# NONO, NOPS domain-containing protein in Chlorocebus sabaeus

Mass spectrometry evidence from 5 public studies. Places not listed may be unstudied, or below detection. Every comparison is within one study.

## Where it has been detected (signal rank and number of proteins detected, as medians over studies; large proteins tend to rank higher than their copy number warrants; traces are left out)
Vero E6 cells (Chlorocebus sabaeus with Severe acute respiratory syndrome coronavirus 2): #250 of 4300 (4 studies, 100 to 2100)
COS-7 cells: #420 of 7900 (1 study)
Vero E6 cells: #1100 of 5100 (2 studies, 66 to 2200)